**At1g19110 – Inter-alpha-trypsin inhibitor heavy chain-like protein, Arabidopsis thaliana [AT1G19110]**

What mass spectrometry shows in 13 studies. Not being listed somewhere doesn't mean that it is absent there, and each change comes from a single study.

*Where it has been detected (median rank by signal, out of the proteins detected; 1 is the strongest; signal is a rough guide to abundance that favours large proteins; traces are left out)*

* seed | #2200 of 7800 (1 study)
* shoot | #2700 of 6100 (2 studies, 2200 to 3200)
* root | #3300 of 7100 (4 studies, 2300 to 3800)
* leaf epidermis | #2500 of 3700 (1 study)
* seedling | #3000 of 5400 (3 studies, 2200 to 4300)
* whole plant | #6500 of 10000 (1 study)

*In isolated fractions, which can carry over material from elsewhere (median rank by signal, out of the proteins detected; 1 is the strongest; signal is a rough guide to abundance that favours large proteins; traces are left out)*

* root, plasma membrane | #520 of 4800 (1 study)

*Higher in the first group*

* nitrogen starvation vs control with nitrogen [Arabidopsis thaliana Col-0 plants]: 3.3× (n=4)

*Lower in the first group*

* proUBQ10::sfGFP-MfnG (OMY-producing) vs wild type [shoots of 14-day-old Arabidopsis thaliana seedlings grown on MS Gelzan plates]: 1.7× (n=3)
* nitrogen starvation vs control with nitrogen, in atg5 knockout [Arabidopsis thaliana plants]: 12× (n=4)
* nitrogen starvation vs control with nitrogen, in atg7 knockout [Arabidopsis thaliana plants]: 42× (n=4)

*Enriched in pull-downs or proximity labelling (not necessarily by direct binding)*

* RSB-TurboID pull-down vs YFP-TurboID control [streptavidin pull-downs from biotin-treated Arabidopsis thaliana seedlings expressing TurboID fusions]: quantified only in RSB-TD (n=3)

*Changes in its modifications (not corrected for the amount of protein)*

* K692 ubiquitination (K-ε-GG) (AT1G19110): dexamethasone (10 µM, 6 h, VND7 induction) vs mock, in VND7-VP16-GR line [10-day-old Arabidopsis thaliana seedlings]: 1.8× higher (n=4)